**Gallus gallus SARS1 serine--tRNA ligase [A0A8V1A7D7]**

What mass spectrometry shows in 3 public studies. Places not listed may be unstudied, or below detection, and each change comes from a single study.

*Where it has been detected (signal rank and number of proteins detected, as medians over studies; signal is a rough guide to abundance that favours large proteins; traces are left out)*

- DT40 cells	no. 110 of 4100 (1 study)
- brain	no. 600 of 6300 (1 study)
- liver	no. 1000 of 5300 (1 study)

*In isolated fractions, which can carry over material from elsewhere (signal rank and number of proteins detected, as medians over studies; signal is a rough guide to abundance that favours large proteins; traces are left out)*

- DT40 cells, chromatin	no. 1300 of 5700 (1 study)